Ovis aries JEQ12_000325 – Ras-related protein Rab-3

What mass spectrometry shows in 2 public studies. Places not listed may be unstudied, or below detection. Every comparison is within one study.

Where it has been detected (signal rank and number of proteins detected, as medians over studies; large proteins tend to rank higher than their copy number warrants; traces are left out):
liver — rank 2000 of 4800 (1 study)

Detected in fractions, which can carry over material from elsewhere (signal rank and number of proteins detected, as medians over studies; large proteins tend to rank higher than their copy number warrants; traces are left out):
amniotic epithelial cells, microvesicle-depleted culture medium — rank 260 of 2100 (1 study)
amniotic epithelial cells, culture medium — rank 430 of 2400 (1 study)